MYOCD (Myocardin) in Homo sapiens [Q8IZQ8]

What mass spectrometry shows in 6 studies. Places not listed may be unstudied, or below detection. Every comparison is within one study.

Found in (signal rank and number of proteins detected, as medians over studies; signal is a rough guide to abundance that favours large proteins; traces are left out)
skeletal muscle fibers  no. 740 of 1900 (2 studies, 640 to 850)
left ventricle  no. 1800 of 6700 (2 studies, 1000 to 2500)
melanoma  no. 4900 of 7300 (1 study)
SW620 cells  no. 5500 of 7900 (1 study)